== SKIC8 – Superkiller complex protein 8, Homo sapiens (entries 1 to 280 of 841) ==

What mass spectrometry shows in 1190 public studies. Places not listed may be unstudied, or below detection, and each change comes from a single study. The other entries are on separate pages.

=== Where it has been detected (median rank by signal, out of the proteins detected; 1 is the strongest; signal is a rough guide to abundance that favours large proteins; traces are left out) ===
iPSC-derived dopaminergic neurons [no. 92 of 8800 (1 study)]
COR-L24 cells [no. 770 of 8500 (1 study)]
double-positive cells [no. 660 of 5800 (1 study)]
293T cells (Homo sapiens with Severe acute respiratory syndrome coronavirus 2) [no. 770 of 7600 (1 study)]
neuroblastoma cells [no. 560 of 3800 (1 study)]
neurons [no. 730 of 5800 (1 study)]
LM3 cells [no. 700 of 5300 (1 study)]
Merkel cell carcinoma xenograft tumor (Homo sapiens with Mus musculus) [no. 1100 of 11000 (1 study)]
HEK293 Flp-In cells [no. 970 of 8400 (1 study)]
HMy2.C1R cells [no. 970 of 7700 (1 study)]
MDA-MB-415 cells [no. 710 of 4000 (1 study)]
retinal pigment epithelium [no. 960 of 7100 (1 study)]
MelJuSo cells [no. 930 of 6700 (1 study)]
KYSE-270 cells [no. 1100 of 8300 (1 study)]
T2 cells [no. 810 of 4700 (1 study)]
TT cells [no. 1100 of 8100 (1 study)]
Flp-In 293 cells [no. 1100 of 7700 (1 study)]
BeWo b30 cells [no. 770 of 4000 (1 study)]
placenta barrier model [no. 1000 of 7000 (1 study)]
lymphoma cell lines [no. 1200 of 9100 (1 study)]
mobilized peripheral blood CD34+ cells [no. 1100 of 8300 (1 study)]
SK-N-BE(2)-C cells [no. 860 of 4700 (1 study)]
iPSC-derived midbrain progenitor cells [no. 1000 of 6700 (1 study)]
SK-MEL-239 cells [no. 900 of 4700 (1 study)]
blastocyst [no. 1000 of 5800 (1 study)]
pancreatic stellate cells [no. 690 of 2800 (2 studies, 570 to 810)]
HAP1 cells [no. 1100 of 7000 (11 studies, middle half 890 to 1400)]
iPSC-derived neuronal cells [no. 1200 of 7600 (1 study)]
T-ALL cells [no. 920 of 4800 (2 studies, 900 to 950)]
Hep3B2.1-7 cells [no. 1100 of 6600 (1 study)]
aortic smooth muscle cells [no. 1000 of 5300 (1 study)]
VM-Cub-1 cells [no. 670 of 2400 (1 study)]
HL-60 cells [no. 1000 of 5500 (4 studies, 740 to 1400)]
germinal vesicle oocytes [no. 1100 of 6000 (1 study)]
differentiated neurons [no. 780 of 3200 (1 study)]
ChiPS4 cells [no. 880 of 3900 (1 study)]
SK-MEL-147 cells [no. 1300 of 8000 (1 study)]
SK-MEL-2 cells [no. 1100 of 6600 (1 study)]
cervical squamous cell carcinoma cells [no. 1100 of 6300 (1 study)]
BT12 cells [no. 700 of 2400 (1 study)]
HMC3 cells [no. 1300 of 8100 (2 studies, 1000 to 1600)]
neural progenitor cells [no. 920 of 4000 (4 studies, 500 to 1700)]
TIG-3 cells [no. 1200 of 6700 (1 study)]
naive T cells [no. 1100 of 5400 (1 study)]
BT40 cells [no. 1000 of 4600 (1 study)]
451Lu cells [no. 920 of 4000 (1 study)]
Jurkat cells [no. 1100 of 5900 (18 studies, middle half 960 to 1200)]
293T cells [no. 1100 of 5400 (2 studies, 780 to 1400)]
U251 cells [no. 1100 of 5400 (3 studies, 820 to 1200)]
THP-1 macrophages (Homo sapiens with Vaccinia virus) [no. 1300 of 7200 (1 study)]
stem cell-derived cerebral organoids [no. 1100 of 5600 (1 study)]
A549 cells (Homo sapiens with Influenza A virus) [no. 1300 of 7100 (4 studies, 1000 to 2000)]
neuroepithelial stem cells [no. 860 of 3200 (1 study)]
Huh7 cells [no. 1300 of 7200 (11 studies, middle half 1100 to 1700)]
ML-2 cells [no. 1200 of 5800 (1 study)]
T-REx-293 cells [no. 1300 of 7100 (2 studies, 1200 to 1300)]
IMR-32 cells [no. 860 of 3200 (1 study)]
DU145 cells [no. 1200 of 6200 (2 studies, 520 to 1900)]
KARPAS-45 cells [no. 890 of 3400 (1 study)]
leukemic stem/progenitor cells [no. 1400 of 7800 (1 study)]
teratoma [no. 910 of 3400 (1 study)]
SCaBER cells [no. 1200 of 5400 (1 study)]
peripheral blood leukemia cells [no. 1200 of 5600 (3 studies, 1200 to 1300)]
2-cell embryo [no. 1200 of 6100 (1 study)]
pancreatic stroma [no. 700 of 2000 (1 study)]
QBI-293 cells [no. 1300 of 7000 (1 study)]
Huh7 cells (Homo sapiens with SARS coronavirus) [no. 1300 of 6500 (1 study)]
AMO-1 cells [no. 1200 of 5300 (1 study)]
organotypic epidermis [no. 1300 of 6700 (1 study)]
RPMI-8226 cells [no. 1300 of 6200 (2 studies, 1200 to 1300)]
SU.86.86 cells [no. 1400 of 7900 (1 study)]
limbal epithelial stem cells [no. 1000 of 4100 (1 study)]
lentoid bodies [no. 1500 of 8700 (1 study)]
peripheral blood AML blasts [no. 1200 of 5500 (1 study)]
exocrine pancreas [no. 1300 of 5800 (2 studies, 1100 to 1400)]
SKM-1 cells [no. 1300 of 6000 (1 study)]
LUHMES cells [no. 1100 of 4700 (2 studies, 670 to 1600)]
NLF cells [no. 990 of 3600 (1 study)]
ME-1 cells [no. 1300 of 5800 (1 study)]
iPSC-derived cardiac cells [no. 1400 of 6800 (1 study)]
IMR-90 cells [no. 1400 of 7500 (1 study)]
pancreatic β-like cell spheroids [no. 810 of 2400 (1 study)]
RPE1 cells [no. 1100 of 4600 (3 studies, 1100 to 1700)]
SK-BR-3 cells [no. 1300 of 5600 (3 studies, 1000 to 1400)]
skin organoid epidermis [no. 1400 of 7100 (1 study)]
PEER cells [no. 990 of 3400 (1 study)]
memory T cells [no. 1300 of 5500 (1 study)]
A549 cells (Homo sapiens with Influenza B virus) [no. 1200 of 5300 (1 study)]
placental villi [no. 970 of 3200 (1 study)]
NT2-D1 cells [no. 1200 of 4800 (1 study)]
NBL-S cells [no. 1100 of 3900 (1 study)]
MM.1S cells [no. 1300 of 5600 (8 studies, middle half 1200 to 1800)]
cerebral organoids [no. 1300 of 5400 (7 studies, 900 to 3800)]
embryonic stem cells [no. 1500 of 7200 (5 studies, 1200 to 2100)]
bone marrow mesenchymal progenitor cells [no. 1000 of 3500 (1 study)]
CD34+ bone marrow cells [no. 1100 of 4100 (1 study)]
A431 cells [no. 1400 of 6200 (4 studies, 920 to 1800)]
articular chondrocytes [no. 1500 of 7200 (1 study)]
EOL-1 cells [no. 1300 of 5900 (1 study)]
dental pulp stem cells [no. 1100 of 4400 (1 study)]
C1R cells [no. 830 of 2200 (1 study)]
A549 cells (Homo sapiens with Simian adenovirus Y25 with Severe acute respiratory syndrome coronavirus 2) [no. 1400 of 6400 (1 study)]
iPSC-derived neural cells [no. 1600 of 8300 (1 study)]
KBM-7 cells [no. 1500 of 7500 (1 study)]
mammary xenograft tumor (Homo sapiens with Mus musculus) [no. 1600 of 8100 (1 study)]
mammary epithelial and breast cancer cell lines [no. 1200 of 4300 (1 study)]
PL-21 cells [no. 1300 of 5700 (1 study)]
HEK293 cells [no. 1300 of 5500 (49 studies, middle half 1100 to 1600)]
MM6 cells [no. 1400 of 5900 (1 study)]
KG-1 cells [no. 1400 of 6000 (1 study)]
Huh-7 Lunet cells [no. 920 of 2700 (1 study)]
placental villi (Homo sapiens with Zika virus) [no. 1000 of 3200 (1 study)]
testis [no. 1300 of 5700 (1 study)]
iPSC-derived myoblasts [no. 1300 of 5700 (1 study)]
PSN1 cells [no. 1700 of 8900 (1 study)]
pericytes [no. 1400 of 6500 (1 study)]
SK-MEL-28 cells [no. 1500 of 7000 (2 studies, 1400 to 1500)]
SH-SY5Y cells [no. 1500 of 7300 (14 studies, middle half 1300 to 2000)]
lymphoblastoid cells [no. 930 of 2700 (1 study)]
cultured breast cell line [no. 1500 of 6900 (1 study)]
U937 cells [no. 1300 of 5400 (6 studies, 860 to 1600)]
LPS141 cells [no. 1500 of 6600 (1 study)]
HMEC-1 cells [no. 1000 of 3300 (1 study)]
acute myeloid leukemia cells [no. 1200 of 4300 (1 study)]
SKOV3-IP1 cells [no. 1400 of 6300 (1 study)]
colon cancer cells [no. 1400 of 6100 (1 study)]
dermal microvascular endothelial cells [no. 1500 of 6700 (2 studies, 1300 to 1700)]
NCI-H2030 cells [no. 1400 of 5600 (2 studies)]
Huh7 cells (Homo sapiens with MERS coronavirus) [no. 1500 of 6900 (1 study)]
Huh7 cells (Homo sapiens with Dengue virus) [no. 780 of 1800 (1 study)]
ALL-SIL cells [no. 1000 of 3300 (1 study)]
CCRF-CEM cells [no. 1100 of 3600 (1 study)]
HEL cells [no. 1400 of 5500 (1 study)]
jejunal enteroids [no. 1500 of 6700 (1 study)]
GAMG cells [no. 1500 of 7000 (2 studies, 1300 to 1800)]
WM239A cells [no. 1600 of 7200 (1 study)]
OVCAR-8 cells [no. 1400 of 6000 (3 studies, 1200 to 1500)]
SNU-423 cells [no. 1500 of 6600 (1 study)]
MEL202 R625G-DEG cells [no. 1600 of 7900 (1 study)]
HCC1937 cells [no. 1200 of 4100 (1 study)]
differentiated neural progenitor cells [no. 1400 of 5900 (1 study)]
JeKo-1 cells [no. 1400 of 5500 (1 study)]
C-28/I2 cells [no. 1100 of 3800 (1 study)]
1321N1 cells [no. 1900 of 11000 (1 study)]
HEK293T cells [no. 1400 of 5400 (43 studies, middle half 1000 to 1600)]
1BR3-hTERT cells [no. 1600 of 7400 (1 study)]
BE(2)-C cells [no. 1400 of 5400 (2 studies, 1200 to 1600)]
lung microvascular endothelial cells [no. 1300 of 4600 (1 study)]
SW1463 cells [no. 1800 of 8600 (1 study)]
SK-HEP-1 cells [no. 1100 of 3600 (1 study)]
A375 cells [no. 1400 of 5800 (13 studies, middle half 1100 to 1700)]
PLB-985 cells [no. 1500 of 5900 (1 study)]
KM12C cells [no. 1600 of 6800 (1 study)]
SD-1 cells [no. 1400 of 5700 (1 study)]
umbilical vein endothelial cells [no. 1400 of 5400 (5 studies, 1200 to 2700)]
A549 cells (Homo sapiens with Human adenovirus C serotype 5) [no. 1400 of 5600 (1 study)]
Huh7 xenograft tumor (Homo sapiens with Mus musculus) [no. 1300 of 4400 (1 study)]
bone marrow plasma cells [no. 1300 of 4900 (2 studies, 1000 to 1700)]
SW620 cells [no. 1600 of 6700 (4 studies, 1300 to 1700)]
MOLT-4 cells [no. 1400 of 5600 (2 studies, 1400 to 1500)]
induced neurons [no. 1700 of 7600 (3 studies, 1500 to 2100)]
U1 cells (Homo sapiens with Human immunodeficiency virus 1) [no. 1500 of 6400 (1 study)]
Calu-3 cells [no. 1700 of 7400 (2 studies, 1500 to 1800)]
P12-ICHIKAWA cells [no. 1100 of 3300 (1 study)]
Calu-3 cells (Homo sapiens with Severe acute respiratory syndrome coronavirus 2) [no. 1700 of 7400 (4 studies, 1100 to 1800)]
ventricular zone [no. 980 of 2600 (1 study)]
lens [no. 600 of 980 (1 study)]
SNU-C5 cells (Homo sapiens with Escherichia coli) [no. 1800 of 9100 (1 study)]
TEX cells [no. 1600 of 6800 (1 study)]
A549-hACE2 cells [no. 1600 of 6700 (1 study)]
neural stem cells [no. 1800 of 8400 (2 studies)]
LOUCY cells [no. 1200 of 3600 (1 study)]
valve interstitial cells [no. 1700 of 7600 (1 study)]
microglia [no. 1700 of 7200 (1 study)]
blood platelets [no. 1300 of 4100 (1 study)]
AML blasts [no. 1500 of 5800 (2 studies, 1400 to 1600)]
KG-1a cells [no. 1500 of 6000 (1 study)]
Mast97 cells [no. 1800 of 8700 (1 study)]
A549 cells [no. 1500 of 6200 (30 studies, middle half 1200 to 2000)]
stem cell-derived islets [no. 1300 of 4700 (1 study)]
OCI-AML5 cells [no. 1500 of 5900 (1 study)]
metastatic pancreatic ductal adenocarcinoma tumor [no. 1600 of 7000 (1 study)]
SET-2 cells [no. 1500 of 5900 (1 study)]
A549-hACE2 cells (Homo sapiens with Severe acute respiratory syndrome coronavirus 2) [no. 1600 of 6700 (1 study)]
kidney tubular epithelial cells [no. 1900 of 9200 (1 study)]
SNU-387 cells [no. 1600 of 6300 (2 studies, 1400 to 1700)]
MDA-MB-231-LM2 cells [no. 1500 of 5600 (1 study)]
endothelial colony forming cells [no. 1800 of 8300 (1 study)]
midbrain organoids [no. 1300 of 4400 (2 studies, 1200 to 1400)]
SK-N-BE(2) cells (Homo sapiens with Human alphaherpesvirus 3) [no. 1500 of 5600 (1 study)]
N/TERT keratinocytes [no. 1400 of 4700 (1 study)]
SK-N-SH cells (Homo sapiens with West Nile virus) [no. 1100 of 3200 (1 study)]
MOLM-13 cells [no. 1500 of 5800 (3 studies, 730 to 2000)]
low-grade serous ovarian cancer cells [no. 1200 of 3400 (1 study)]
Expi293F cells [no. 1200 of 3400 (1 study)]
H9 embryonic stem cells [no. 1400 of 4600 (1 study)]
HEK293T cells (Homo sapiens with Severe acute respiratory syndrome coronavirus 2) [no. 1500 of 5200 (1 study)]
sensorimotor cortex [no. 1100 of 3200 (1 study)]
Huh7 cells (Homo sapiens with Zika virus) [no. 860 of 1800 (1 study)]
OECM-1 cells [no. 1700 of 6700 (1 study)]
Huh7 cells (Homo sapiens with Severe acute respiratory syndrome coronavirus 2) [no. 1600 of 5900 (2 studies, 1000 to 2100)]
tear fluid [no. 1200 of 3200 (2 studies, 1000 to 1300)]
meibomian gland carcinoma cells [no. 1200 of 3800 (1 study)]
SNU-C5 cells [no. 1800 of 8000 (1 study)]
A-498 cells [no. 1500 of 5300 (2 studies, 1400 to 1600)]
SK-N-SH cells [no. 1200 of 3300 (1 study)]
MO3.13 cells [no. 1000 of 2400 (2 studies, 880 to 1100)]
middle temporal gyrus [no. 1200 of 3200 (1 study)]
thymus [no. 1100 of 3100 (1 study)]
SIG-M5 cells [no. 1600 of 5800 (1 study)]
OMM2.5 cells [no. 1200 of 3400 (1 study)]
AML cells [no. 1600 of 5800 (4 studies, 1100 to 2200)]
vertebra [no. 1500 of 5700 (1 study)]
synovial fibroblasts [no. 1600 of 6000 (1 study)]
iPS cells [no. 1300 of 3800 (4 studies, 1100 to 2300)]
Tig120 fibroblasts [no. 1200 of 3500 (1 study)]
prostate cancer cells [no. 1900 of 8400 (2 studies, 1700 to 2100)]
HT-1080 cells [no. 1500 of 5000 (5 studies, 1100 to 1700)]
HPB-ALL cells [no. 1200 of 3200 (1 study)]
HEL92.1.7 cells [no. 1600 of 5800 (1 study)]
choroid plexus organoids [no. 1600 of 6300 (1 study)]
pelvis [no. 1500 of 5400 (1 study)]
OPM-2 cells [no. 1900 of 8100 (1 study)]
THP-1 macrophages [no. 1400 of 4800 (8 studies, middle half 1300 to 2000)]
MCF7-TR cells [no. 1200 of 3100 (1 study)]
CD4+ T cells [no. 1800 of 7700 (3 studies, 1300 to 2500)]
Huh7 cells (Homo sapiens with Poliovirus) [no. 880 of 1800 (1 study)]
granulosa cells [no. 1300 of 4000 (4 studies, 1000 to 1800)]
medulloblastoma tumor [no. 1900 of 8300 (1 study)]
glioblastoma cells [no. 1500 of 5400 (4 studies, 1100 to 2000)]
urinary bladder [no. 1400 of 4600 (1 study)]
peripheral blood leukocytes [no. 1300 of 4100 (1 study)]
nasal mucosa [no. 1300 of 4000 (1 study)]
LS180 cells [no. 2200 of 11000 (1 study)]
NB1 cells [no. 1900 of 8300 (2 studies, 1800 to 2000)]
dermal fibroblasts [no. 1600 of 5700 (8 studies, middle half 1400 to 1800)]
SW1710 cells [no. 1100 of 2500 (1 study)]
EGI-1 cells [no. 1600 of 5800 (1 study)]
cultured adipocytes [no. 1600 of 6000 (1 study)]
prostate [no. 1400 of 4700 (2 studies, 1200 to 1700)]
T47D cells [no. 1400 of 4300 (8 studies, middle half 1200 to 1700)]
cortical organoids [no. 1500 of 4900 (4 studies, 1100 to 2400)]
brain endothelial cells [no. 1900 of 8500 (1 study)]
KM12SM cells [no. 1700 of 6700 (1 study)]
Kasumi-1 cells [no. 1400 of 4500 (3 studies, 1200 to 1500)]
CD4+CCR6+ T cells [no. 1500 of 5000 (1 study)]
tumor pericytes [no. 1600 of 5600 (1 study)]
MDA-MB-468 cells [no. 1600 of 5600 (5 studies, 1300 to 1800)]
iPSC-derived cardiomyocyte differentiation culture [no. 1400 of 4400 (1 study)]
pericytes (Homo sapiens with Severe acute respiratory syndrome coronavirus 2) [no. 1700 of 6500 (1 study)]
induced pluripotent stem cells [no. 1800 of 7000 (20 studies, middle half 1300 to 2000)]
SaOS-2 cells [no. 1800 of 7000 (1 study)]
pericytes (Homo sapiens with Human immunodeficiency virus 1 with Severe acute respiratory syndrome coronavirus 2) [no. 1700 of 6500 (1 study)]
RKO cells [no. 1500 of 5200 (9 studies, middle half 1500 to 2100)]
CD34+ hematopoietic stem/progenitor cells [no. 1800 of 7000 (1 study)]
NCI-H1568 cells [no. 1800 of 7200 (1 study)]
coronary artery endothelial cells [no. 1300 of 3900 (4 studies, 1000 to 1700)]
KM12L4a cells [no. 1600 of 5600 (1 study)]
Caki-1 cells [no. 1200 of 3400 (1 study)]
MOLT-16 cells [no. 1200 of 3400 (1 study)]
prostate tumor orthograft (Homo sapiens with Mus musculus) [no. 1200 of 3000 (1 study)]
LS1034 cells [no. 1900 of 7900 (1 study)]
medulloblastoma [no. 1900 of 7700 (2 studies)]
K562 cells [no. 1700 of 5900 (21 studies, middle half 1400 to 2300)]
Panc-1 cells [no. 1700 of 5900 (7 studies, 1200 to 2100)]
intestinal epithelial cell monolayers [no. 1600 of 5500 (1 study)]
lung adenocarcinoma cells [no. 1800 of 7100 (2 studies, 1000 to 2600)]
THP-1 cells [no. 1600 of 5500 (14 studies, middle half 1400 to 1900)]
paraganglioma [no. 1300 of 3500 (1 study)]
SK-N-SH cells (Homo sapiens with Japanese encephalitis virus) [no. 1200 of 3200 (1 study)]
aortic endothelial cells [no. 1700 of 6100 (2 studies, 1600 to 1800)]
cultured cancer cells [no. 2000 of 8300 (1 study)]
enteroids [no. 1700 of 6300 (1 study)]
SW480 cells [no. 1800 of 6900 (7 studies, 1000 to 3900)]
bronchial epithelial cells (Homo sapiens with Severe acute respiratory syndrome-related coronavirus) [no. 1600 of 5400 (1 study)]
HSB-2 cells [no. 1300 of 3300 (1 study)]
induced regulatory T cells [no. 1300 of 3500 (1 study)]
mature monocyte-derived dendritic cells (Homo sapiens with human herpesvirus 2) [no. 1400 of 3800 (1 study)]
trophoblast stem cells [no. 1600 of 5200 (2 studies, 1500 to 1700)]
Panc 10.05 cells [no. 1600 of 5500 (1 study)]